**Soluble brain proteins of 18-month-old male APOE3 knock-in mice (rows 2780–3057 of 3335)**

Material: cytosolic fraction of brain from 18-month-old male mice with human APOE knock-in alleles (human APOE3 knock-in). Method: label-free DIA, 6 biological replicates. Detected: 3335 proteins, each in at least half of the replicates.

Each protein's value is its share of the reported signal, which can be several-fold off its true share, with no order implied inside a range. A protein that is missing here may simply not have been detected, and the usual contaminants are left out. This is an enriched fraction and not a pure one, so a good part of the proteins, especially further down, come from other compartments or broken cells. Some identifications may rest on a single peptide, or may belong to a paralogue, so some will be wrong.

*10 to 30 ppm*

| gene | name | usual location |
| --- | --- | --- |
| Aamdc | Mth938 domain-containing protein | cytoplasm |
| Abhd11 | sn-1-specific diacylglycerol lipase ABHD11 | mitochondrion |
| Ablim1 | Actin-binding LIM protein 1 | cytoplasm and cytoskeleton |
| Acp2 | Lysosomal acid phosphatase | lysosome |
| Adam10 | Disintegrin and metalloproteinase domain-containing protein 10 | cell membrane and Golgi |
| Adam11 | Disintegrin and metalloproteinase domain-containing protein 11 | presynaptic cell membrane and perikaryon |
| Adcy2 | Adenylate cyclase type 2 | membrane and cell membrane |
| Adcy8 | Adenylate cyclase type 8 | cell membrane and basolateral cell membrane |
| Afg3l2 | Mitochondrial inner membrane m-AAA protease component AFG3L2 | mitochondrion |
| Aldh16a1 | Aldehyde dehydrogenase family 16 member A1 |  |
| Aldob | Fructose-bisphosphate aldolase B | cytoplasm and cytosol |
| Amer2 | APC membrane recruitment protein 2 | cell membrane |
| Ankh | Mineralization regulator ANKH | cell membrane |
| Ankrd24 | Ankyrin repeat domain-containing protein 24 | cell membrane and cell projection |
| Anxa4 | Annexin A4 | zymogen granule membrane |
| Aplp2 | Amyloid beta precursor like protein 2 | cell membrane and nucleus |
| Arhgap35 | Rho GTPase-activating protein 35 | cytoplasm and cytoskeleton |
| Arhgef12 | Rho guanine nucleotide exchange factor 12 | cytoplasm and membrane |
| Armc1 | Armadillo repeat-containing protein 1 | cytoplasm and mitochondrion |
| Arpc1b | Actin-related protein 2/3 complex subunit 1B | cytoplasm and cytoskeleton |
| Astn1 | Astrotactin-1 | cell membrane and perikaryon |
| Atg9a | Autophagy-related protein 9A | preautophagosomal structure membrane and cytoplasmic vesicle |
| Atl3 | Atlastin-3 | endoplasmic reticulum |
| Atp2a3 | Sarcoplasmic/endoplasmic reticulum calcium ATPase 3 | endoplasmic reticulum and sarcoplasmic reticulum membrane |
| Atp5mk | ATP synthase F(0) complex subunit k, mitochondrial | mitochondrion |
| Atp6v1g1 | V-type proton ATPase subunit G 1 | apical cell membrane |
| Bad | Bcl2-associated agonist of cell death | mitochondrion and cytoplasm |
| Bag3 | BAG family molecular chaperone regulator 3 | nucleus and cytoplasm |
| Bcap31 | B-cell receptor-associated protein 31 | endoplasmic reticulum |
| Bcat2 | Branched-chain-amino-acid aminotransferase, mitochondrial | mitochondrion |
| Brcc3 | Lys-63-specific deubiquitinase BRCC36 | nucleus and cytoplasm |
| C9orf72 | Guanine nucleotide exchange factor C9orf72 homolog | nucleus and cytoplasm |
| Calcoco1 | Calcium-binding and coiled-coil domain-containing protein 1 | cytoplasm and nucleus |
| Cbr2 | Carbonyl reductase [NADPH] 2 | mitochondrion |
| Ccdc136 | Coiled-coil domain-containing protein 136 | cytoplasmic vesicle and secretory vesicle |
| Cd38 | ADP-ribosyl cyclase/cyclic ADP-ribose hydrolase 1 | membrane |
| Cd81 | CD81 antigen | cell membrane and basolateral cell membrane |
| Cdkl5 | Cyclin-dependent kinase-like 5 | nucleus and cytoplasm |
| Celf1 | CUGBP Elav-like family member 1 | nucleus and cytoplasm |
| Celf4 | CUGBP Elav-like family member 4 | nucleus and cytoplasm |
| Cep55 | Centrosomal protein of 55 kDa | cytoplasm and cytoskeleton |
| Cers1 | Ceramide synthase 1 | endoplasmic reticulum |
| Cfap418 | Cilia- and flagella-associated protein 418 | cytoplasm and photoreceptor inner segment |
| Chp1 | Calcineurin B homologous protein 1 | nucleus and cytoplasm |
| Chrm2 | Muscarinic acetylcholine receptor M2 | cell membrane and postsynaptic cell membrane |
| Clpp | ATP-dependent Clp protease proteolytic subunit, mitochondrial | mitochondrion |
| Clptm1 | Putative lipid scramblase CLPTM1 | membrane |
| Cnksr2 | Connector enhancer of kinase suppressor of ras 2 | cytoplasm and membrane |
| Cnnm2 | Metal transporter CNNM2 | cell membrane |
| Cnpy3 | Protein canopy homolog 3 | endoplasmic reticulum |
| Cntn4 | Contactin-4 | cell membrane and secreted |
| Commd9 | COMM domain-containing protein 9 | nucleus and cytoplasmic vesicle |
| Cops7b | COP9 signalosome complex subunit 7b | cytoplasm and nucleus |
| Cpeb2 | Cytoplasmic polyadenylation element-binding protein 2 | cytoplasm |
| Cpeb3 | Cytoplasmic polyadenylation element-binding protein 3 | cytoplasm and nucleus |
| Cr1l | Complement component receptor 1-like protein | membrane |
| Csdc2 | Cold shock domain-containing protein C2 | nucleus and cytoplasm |
| Csnk1e | Casein kinase I isoform epsilon | cytoplasm and nucleus |
| Cstf2 | Cleavage stimulation factor subunit 2 | nucleus |
| Cstf2t | Cleavage stimulation factor subunit 2 tau variant | nucleus |
| Ctif | CBP80/20-dependent translation initiation factor | cytoplasm and perinuclear region |
| Ctnnd1 | Catenin delta-1 | cell junction and adherens junction |
| Ctsl | Procathepsin L | lysosome and apical cell membrane |
| Ctsz | Cathepsin Z | lysosome |
| Cyld | Ubiquitin carboxyl-terminal hydrolase CYLD | cytoplasm and perinuclear region |
| Dao | D-amino-acid oxidase | peroxisome and cytoplasm |
| Dbt | Lipoamide acyltransferase component of branched-chain alpha-keto acid dehydrogenase complex, mitochondrial | mitochondrion |
| Dcun1d2 | DCN1-like protein 2 | cytoplasm and nucleus |
| Dennd1a | DENN domain-containing protein 1A | cytoplasmic vesicle and clathrin-coated vesicle membrane |
| Dffa | DNA fragmentation factor subunit alpha | cytoplasm |
| Dgat1 | Diacylglycerol O-acyltransferase 1 | endoplasmic reticulum |
| Dhps | Deoxyhypusine synthase |  |
| Dhrs1 | Dehydrogenase/reductase SDR family member 1 | endoplasmic reticulum |
| Dhrs4 | Dehydrogenase/reductase SDR family member 4 | peroxisome |
| Dmxl1 | DmX-like protein 1 |  |
| Dnaja4 | DnaJ homolog subfamily A member 4 | membrane |
| Dnajc3 | DnaJ homolog subfamily C member 3 | endoplasmic reticulum |
| Dock4 | Dedicator of cytokinesis protein 4 | cell membrane and cytoplasm |
| Dock7 | Dedicator of cytokinesis protein 7 | cell projection and axon |
| Dock9 | Dedicator of cytokinesis protein 9 | endomembrane system |
| Dpy30 | Protein dpy-30 homolog | nucleus and Golgi |
| Eif2b2 | Translation initiation factor eIF2B subunit beta | cytoplasm and cytosol |
| Elmo1 | Engulfment and cell motility protein 1 | cytoplasm and cell membrane |
| Emb | Embigin | cell membrane and synapse |
| Emc10 | ER membrane protein complex subunit 10 | secreted and endoplasmic reticulum |
| Emc8 | ER membrane protein complex subunit 8 | endoplasmic reticulum |
| Eml4 | Echinoderm microtubule-associated protein-like 4 | cytoplasm and cytoskeleton |
| Epha4 | Ephrin type-A receptor 4 | cell membrane and cell projection |
| Ergic3 | Endoplasmic reticulum-Golgi intermediate compartment protein 3 | endoplasmic reticulum and Golgi |
| Exoc3 | Exocyst complex component 3 | cytoplasm and perinuclear region |
| Exoc6b | Exocyst complex component 6B |  |
| Exoc8 | Exocyst complex component 8 | cytoplasm and perinuclear region |
| Extl2 | Exostosin-like 2 | endoplasmic reticulum |
| F8a1 | 40-kDa huntingtin-associated protein | cytoplasm and nucleus |
| Fads1 | Acyl-CoA (8-3)-desaturase | endoplasmic reticulum and mitochondrion |
| Faf2 | FAS-associated factor 2 | cytoplasm and lipid droplet |
| Fam177a1 | Protein FAM177A1 |  |
| Fam91a1 | Protein FAM91A1 | Golgi and cytoplasmic vesicle |
| Fam98a | Protein FAM98A |  |
| Farp2 | FERM, ARHGEF and pleckstrin domain-containing protein 2 |  |
| Fga | Fibrinogen alpha chain | secreted |
| Flii | Protein flightless-1 homolog | nucleus and cytoplasm |
| Fxyd1 | Phospholemman | cell membrane and sarcolemma |
| Galm | Galactose mutarotase | cytoplasm |
| Gc | Vitamin D-binding protein | secreted |
| Gcdh | Glutaryl-CoA dehydrogenase, mitochondrial | mitochondrion |
| Glmn | Glomulin |  |
| Gnb3 | Guanine nucleotide-binding protein G(I)/G(S)/G(T) subunit beta-3 |  |
| Gnpat | Dihydroxyacetone phosphate acyltransferase | peroxisome |
| Golga2 | Golgin subfamily A member 2 | Golgi and endoplasmic reticulum |
| Gpc1 | Glypican-1 | cell membrane and endosome |
| Gstm3 | Glutathione S-transferase Mu 3 | cytoplasm |
| Gtf2f2 | General transcription factor IIF subunit 2 | nucleus |
| Gtf2i | General transcription factor II-I | cytoplasm and nucleus |
| Gucy1a1 | Guanylate cyclase soluble subunit alpha-1 | cytoplasm |
| Gys1 | Glycogen [starch] synthase, muscle |  |
| Hcn1 | Potassium/sodium hyperpolarization-activated cyclic nucleotide-gated channel 1 | cell membrane |
| Hhatl | Protein-cysteine N-palmitoyltransferase HHAT-like protein | endoplasmic reticulum |
| Hint3 | Adenosine 5'-monophosphoramidase HINT3 | cytoplasm and nucleus |
| Hmbs | Porphobilinogen deaminase | cytoplasm and cytosol |
| Hmgn5 | High mobility group nucleosome-binding domain-containing protein 5 | nucleus |
| Hmox1 | Heme oxygenase 1 | endoplasmic reticulum |
| Hspb1 | Heat shock protein beta-1 | cytoplasm and nucleus |
| Ica1 | Islet cell autoantigen 1 | cytoplasm and cytosol |
| Icmt | Protein-S-isoprenylcysteine O-methyltransferase | endoplasmic reticulum |
| Ipo11 | Importin-11 | cytoplasm and nucleus |
| Iqsec2 | IQ motif and SEC7 domain-containing protein 2 | cytoplasm |
| Iqsec3 | IQ motif and SEC7 domain-containing protein 3 | cytoplasm and postsynaptic density |
| Itgb2 | Integrin beta-2 | cell membrane and membrane raft |
| Jpt2 | Jupiter microtubule associated homolog 2 | cytoplasm and nucleus |
| Kcnab1 | Voltage-gated potassium channel subunit beta-1 | cytoplasm and membrane |
| Kcnh7 | Voltage-gated inwardly rectifying potassium channel KCNH7 | cell membrane |
| Kcnj3 | G protein-activated inward rectifier potassium channel 1 | membrane |
| Kif5a | Kinesin heavy chain isoform 5A | cytoplasm and perinuclear region |
| Kndc1 | Kinase non-catalytic C-lobe domain-containing protein 1 | cell projection and dendrite |
| Kpna6 | Importin subunit alpha-7 | cytoplasm |
| Lgi2 | Leucine-rich repeat LGI family member 2 | secreted |
| Lmbrd2 | G-protein coupled receptor-associated protein LMBRD2 | cell membrane |
| Lpp | Lipoma-preferred partner homolog | nucleus and cytoplasm |
| Luc7l | Putative RNA-binding protein Luc7-like 1 |  |
| Luc7l2 | Putative RNA-binding protein Luc7-like 2 | nucleus and nucleoplasm |
| Lzic | Protein LZIC |  |
| Mblac2 | Acyl-coenzyme A thioesterase MBLAC2 | endoplasmic reticulum and cell membrane |
| Mef2d | Myocyte-specific enhancer factor 2D | nucleus |
| Mesd | LRP chaperone MESD | endoplasmic reticulum |
| Mfn2 | Mitofusin-2 | mitochondrion |
| Mfsd6 | Major facilitator superfamily domain-containing protein 6 | membrane |
| Mical3 | [F-actin]-monooxygenase MICAL3 | cytoplasm and cell cortex |
| Mien1 | Migration and invasion enhancer 1 | cytoplasm and cytosol |
| Mlc1 | Membrane protein MLC1 | membrane and cell membrane |
| Mlst8 | Target of rapamycin complex subunit LST8 | lysosome and cytoplasm |
| Mmgt1 | ER membrane protein complex subunit 5 | endoplasmic reticulum and Golgi |
| Mras | Ras-related protein M-Ras | cell membrane |
| Mtarc2 | Mitochondrial amidoxime reducing component 2 | mitochondrion and peroxisome |
| Mtfr1l | Mitochondrial fission regulator 1-like | mitochondrion |
| Mtnd4 | NADH-ubiquinone oxidoreductase chain 4 | mitochondrion |
| Mtrex | Exosome RNA helicase MTR4 | nucleus and nucleoplasm |
| Mydgf | Myeloid-derived growth factor | secreted and endoplasmic reticulum |
| Naa50 | N-alpha-acetyltransferase 50 | cytoplasm and nucleus |
| Ndufa13 | NADH dehydrogenase [ubiquinone] 1 alpha subcomplex subunit 13 | mitochondrion and nucleus |
| Ndufb3 | NADH dehydrogenase [ubiquinone] 1 beta subcomplex subunit 3 | mitochondrion |
| Neo1 | Neogenin | cell membrane |
| Ngly1 | Peptide-N(4)-(N-acetyl-beta-glucosaminyl)asparagine amidase | cytoplasm |
| Nherf2 | Na(+)/H(+) exchange regulatory cofactor NHE-RF2 | endomembrane system and nucleus |
| Nipa1 | Magnesium transporter NIPA1 | cell membrane and early endosome |
| Ntrk2 | BDNF/NT-3 growth factors receptor | cell membrane and endosome membrane |
| Nudt10 | Diphosphoinositol polyphosphate phosphohydrolase 3-alpha | cytoplasm |
| Nudt16l1 | Tudor-interacting repair regulator protein | nucleus |
| Nxn | Nucleoredoxin | cytoplasm and cytosol |
| Ogfod1 | Prolyl 3-hydroxylase OGFOD1 | cytoplasm and nucleus |
| Osbpl10 | Oxysterol-binding protein-related protein 10 | cytoplasm and cytoskeleton |
| Osbpl11 | Oxysterol-binding protein-related protein 11 | late endosome membrane and Golgi |
| Otud7b | OTU domain-containing protein 7B | cytoplasm and nucleus |
| Parvb | Beta-parvin | cell junction and focal adhesion |
| Pcdhga4 | Protocadherin gamma-A4 | cell membrane |
| Pde1c | Dual specificity calcium/calmodulin-dependent 3',5'-cyclic nucleotide phosphodiesterase 1C | lysosome |
| Pex14 | Peroxisomal membrane protein PEX14 | peroxisome |
| Pgbd5 | PiggyBac transposable element-derived protein 5 | nucleus |
| Pgm5 | Phosphoglucomutase-like protein 5 | cell junction and adherens junction |
| Phka1 | Phosphorylase b kinase regulatory subunit alpha, skeletal muscle isoform | cell membrane |
| Pi4k2a | Phosphatidylinositol 4-kinase type 2-alpha | Golgi and membrane raft |
| Pitpnm3 | Membrane-associated phosphatidylinositol transfer protein 3 | endomembrane system |
| Plaat3 | Phospholipase A and acyltransferase 3 | cell membrane and cytoplasm |
| Plbd2 | Putative phospholipase B-like 2 | lysosome |
| Plxnb1 | Plexin-B1 | cell membrane |
| Polr2h | DNA-directed RNA polymerases I, II, and III subunit RPABC3 | nucleus and nucleolus |
| Ppp1r12a | Protein phosphatase 1 regulatory subunit 12A | cytoplasm and cytoskeleton |
| Ppp2r2c | Serine/threonine-protein phosphatase 2A 55 kDa regulatory subunit B gamma isoform |  |
| Prdx4 | Peroxiredoxin-4 | cytoplasm and endoplasmic reticulum |
| Prrc2b | Protein PRRC2B |  |
| Ptrh2 | Peptidyl-tRNA hydrolase 2, mitochondrial | mitochondrion |
| Pym1 | Partner of Y14 and mago | cytoplasm and nucleus |
| Q8VE95 | UPF0598 protein C8orf82 homolog |  |
| Q9CYI0 | Protein Njmu-R1 |  |
| Qtrt1 | Queuine tRNA-ribosyltransferase catalytic subunit 1 | cytoplasm and mitochondrion |
| Rab11fip2 | Rab11 family-interacting protein 2 | cell membrane and recycling endosome membrane |
| Rab23 | Ras-related protein Rab-23 | cell membrane and cytoplasm |
| Rab2b | Ras-related protein Rab-2B | cell membrane and endoplasmic reticulum |
| Rac2 | Ras-related C3 botulinum toxin substrate 2 | cytoplasm and membrane |
| Ranbp6 | Ran-binding protein 6 | cytoplasm and nucleus |
| Rbm12 | RNA-binding protein 12 | nucleus |
| Reep1 | Receptor expression-enhancing protein 1 | membrane and mitochondrion |
| Renbp | N-acylglucosamine 2-epimerase |  |
| Rfk | Riboflavin kinase | cytoplasm |
| Rgs17 | Regulator of G-protein signaling 17 | membrane and synapse |
| Ric8a | Chaperone Ric-8A | cytoplasm and cell cortex |
| Rnaseh2a | Ribonuclease H2 subunit A | nucleus |
| Rnf170 | E3 ubiquitin-protein ligase RNF170 | endoplasmic reticulum |
| Rpap3 | RNA polymerase II-associated protein 3 |  |
| Rps6ka5 | Ribosomal protein S6 kinase alpha-5 | nucleus |
| Rtn4ip1 | NAD(P)H oxidoreductase RTN4IP1, mitochondrial | mitochondrion |
| Sars2 | Serine--tRNA ligase, mitochondrial | mitochondrion |
| Scfd2 | Sec1 family domain-containing protein 2 |  |
| Scly | Selenocysteine lyase | cytoplasm and cytosol |
| Scyl1 | N-terminal kinase-like protein | cytoplasm and cytoskeleton |
| Sdc3 | Syndecan-3 | cell membrane |
| Sec61a1 | Protein transport protein Sec61 subunit alpha isoform 1 | endoplasmic reticulum |
| Sec61a2 | Protein transport protein Sec61 subunit alpha isoform 2 | endoplasmic reticulum |
| Setd3 | Actin-histidine N-methyltransferase | cytoplasm and nucleus |
| Sfn | 14-3-3 protein sigma | cytoplasm and nucleus |
| Shank3 | SH3 and multiple ankyrin repeat domains protein 3 | cytoplasm and synapse |
| Sirt5 | NAD-dependent protein deacylase sirtuin-5, mitochondrial | mitochondrion and cytoplasm |
| Slc12a6 | Solute carrier family 12 member 6 | cell membrane and basolateral cell membrane |
| Slc24a2 | Sodium/potassium/calcium exchanger 2 | cell membrane |
| Slc25a13 | Electrogenic aspartate/glutamate antiporter SLC25A13, mitochondrial | mitochondrion |
| Slc25a46 | Mitochondrial outer membrane protein SLC25A46 | mitochondrion |
| Slc26a6 | Solute carrier family 26 member 6 | cell membrane and apical cell membrane |
| Slc2a13 | Proton myo-inositol cotransporter | cell membrane |
| Slc33a1 | Acetyl-coenzyme A transporter 1 | endoplasmic reticulum |
| Smcr8 | Guanine nucleotide exchange protein SMCR8 | cytoplasm and nucleus |
| Snrpg | Small nuclear ribonucleoprotein G | cytoplasm and cytosol |
| Sntb2 | Beta-2-syntrophin | membrane and cytoplasmic vesicle |
| Sod3 | Extracellular superoxide dismutase [Cu-Zn] | secreted and extracellular space |
| Spata13 | Spermatogenesis-associated protein 13 | cytoplasm and cell projection |
| Spta1 | Spectrin alpha chain, erythrocytic 1 | cytoplasm and cytoskeleton |
| Srp14 | Signal recognition particle 14 kDa protein | cytoplasm |
| Srsf10 | Serine/arginine-rich splicing factor 10 | nucleus |
| Stat3 | Signal transducer and activator of transcription 3 | cytoplasm and nucleus |
| Strbp | Spermatid perinuclear RNA-binding protein | cytoplasm and cytoskeleton |
| Svop | Synaptic vesicle 2-related protein | cytoplasmic vesicle and secretory vesicle |
| Taco1 | Translational activator of cytochrome c oxidase 1 | mitochondrion |
| Tapt1 | Transmembrane anterior posterior transformation protein 1 | cytoplasm and cytoskeleton |
| Thnsl1 | Threonine synthase-like 1 |  |
| Thnsl2 | Threonine synthase-like 2 |  |
| Tiam1 | Rho guanine nucleotide exchange factor TIAM1 | cell junction and cell membrane |
| Timm13 | Mitochondrial import inner membrane translocase subunit Tim13 | mitochondrion |
| Tlcd1 | TLC domain-containing protein 1 | cell membrane |
| Tmcc2 | Transmembrane and coiled-coil domains protein 2 | endoplasmic reticulum |
| Tmem19 | Transmembrane protein 19 | membrane |
| Tmsb4x | Thymosin beta-4 | cytoplasm and cytoskeleton |
| Tra2b | Transformer-2 protein homolog beta | nucleus |
| Trappc6b | Trafficking protein particle complex subunit 6B | Golgi and endoplasmic reticulum |
| Trir | Telomerase RNA component interacting RNase |  |
| Trp53i11 | Tumor protein p53-inducible protein 11 | membrane |
| Tsc22d1 | TSC22 domain family protein 1 | cytoplasm and nucleus |
| Ttc5 | Tetratricopeptide repeat protein 5 | nucleus and cytoplasm |
| U2af1 | Splicing factor U2AF 35 kDa subunit | nucleus |
| Uap1 | UDP-N-acetylhexosamine pyrophosphorylase | cytoplasm and cytosol |
| Ube3c | Ubiquitin-protein ligase E3C |  |
| Uck1 | Uridine-cytidine kinase 1 |  |
| Ugt1a7 | UDP-glucuronosyltransferase 1A7 | endoplasmic reticulum |
| Ugt2a1 | UDP-glucuronosyltransferase 2A1 | membrane |
| Unc45a | Protein unc-45 homolog A | cytoplasm and perinuclear region |
| Usp19 | Ubiquitin carboxyl-terminal hydrolase 19 | endoplasmic reticulum |
| Usp47 | Ubiquitin carboxyl-terminal hydrolase 47 | cytoplasm |
| Usp9y | Ubiquitin carboxyl-terminal hydrolase 9Y |  |
| Uvrag | UV radiation resistance-associated protein | late endosome and lysosome |
| Vamp7 | Vesicle-associated membrane protein 7 | cytoplasmic vesicle and secretory vesicle membrane |
| Vps13a | Intermembrane lipid transfer protein VPS13A | mitochondrion and endoplasmic reticulum |
| Vps36 | Vacuolar protein-sorting-associated protein 36 | cytoplasm and endosome |
| Washc1 | WASH complex subunit 1 | early endosome membrane and recycling endosome membrane |
| Wwox | WW domain-containing oxidoreductase | cytoplasm and nucleus |
| Xkr4 | XK-related protein 4 | cell membrane |
| Ythdc2 | 3'-5' RNA helicase YTHDC2 | cytoplasm and perinuclear region |
| Zc3h15 | Zinc finger CCCH domain-containing protein 15 | cytoplasm and nucleus |
| Zfr | Zinc finger RNA-binding protein | nucleus and cytoplasm |
| Znfx1 | NFX1-type zinc finger-containing protein 1 | mitochondrion and cytoplasm |
| Zzef1 | Zinc finger ZZ-type and EF-hand domain-containing protein 1 |  |